**Equus caballus A0A3Q2I744, Ig-like domain-containing protein**

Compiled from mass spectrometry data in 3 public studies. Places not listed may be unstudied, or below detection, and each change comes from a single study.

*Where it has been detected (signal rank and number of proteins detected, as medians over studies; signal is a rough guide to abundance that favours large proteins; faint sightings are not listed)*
• common digital extensor tendon; no. 29 of 3800 (1 study)
• superficial digital flexor tendon; no. 32 of 4600 (1 study)
• deep digital flexor tendon; no. 33 of 3900 (1 study)
• articular cartilage; no. 87 of 3000 (1 study)

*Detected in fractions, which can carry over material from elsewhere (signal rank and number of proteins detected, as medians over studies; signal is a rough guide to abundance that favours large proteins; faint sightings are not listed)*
• blood plasma, depleted of abundant proteins; no. 52 of 930 (1 study)